Title: Small ribosomal subunit protein uS3m (mrps-24), Caenorhabditis elegans

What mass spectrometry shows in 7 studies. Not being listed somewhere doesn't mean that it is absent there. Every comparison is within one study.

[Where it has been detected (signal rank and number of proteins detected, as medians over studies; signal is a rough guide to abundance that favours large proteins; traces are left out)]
  L4 larva; #2200 of 6000 (1 study)
  whole body; #2600 of 5100 (4 studies, 1000 to 3500)
  whole organism; #3100 of 5200 (2 studies, 2900 to 3300)

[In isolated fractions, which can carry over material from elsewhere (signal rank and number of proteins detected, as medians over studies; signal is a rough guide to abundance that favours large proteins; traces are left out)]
  L4 larva, mitochondria; #1600 of 5900 (1 study)

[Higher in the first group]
  daf-2(e1370) vs wild type, both at day 15 of adulthood — whole adult C. elegans worms — quantified only in daf-2 day 15 (n=4)
  tif-1A RNAi vs control RNAi at adult day 12 — whole adult Caenorhabditis elegans worms fed E. coli HT115 — 1.5-fold (n=5)

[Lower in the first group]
  day 5 vs day 1 of adulthood, wild type — whole adult C. elegans worms — 2.1-fold (n=4)
  day 15 vs day 1 of adulthood, wild type — whole adult C. elegans worms — quantified only in WT day 1 (n=4)
  adult day 12 vs adult day 2, both control RNAi — whole adult Caenorhabditis elegans worms fed E. coli HT115 — 1.6-fold (n=5)

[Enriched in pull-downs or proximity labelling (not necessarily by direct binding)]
  UV-crosslinked vs non-crosslinked oligo(dT) capture, vhl-1(ok161) mutant — oligo(dT) pull-downs from young adult vhl-1(ok161) mutant Caenorhabditis elegans worms — quantified only in vhl-1 crosslinked (n=2)